PFAS – phosphoribosylformylglycinamidine synthase in Equus caballus

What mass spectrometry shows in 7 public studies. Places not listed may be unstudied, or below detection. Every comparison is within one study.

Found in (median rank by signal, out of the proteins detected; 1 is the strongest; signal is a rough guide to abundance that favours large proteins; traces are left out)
left atrium	no. 730 of 3100 (3 studies, 500 to 1900)
myofibroblasts	no. 920 of 3200 (1 study)
right atrium	no. 1200 of 3900 (2 studies, 480 to 1900)
left ventricle	no. 1200 of 3600 (2 studies, 480 to 1900)
endometrium	no. 1200 of 2000 (1 study)
articular cartilage	no. 1500 of 3000 (1 study)
deep digital flexor tendon	no. 1800 of 3900 (1 study)
right ventricle	no. 2000 of 4600 (1 study)
superficial digital flexor tendon	no. 2000 of 4600 (1 study)
common digital extensor tendon	no. 1900 of 3800 (1 study)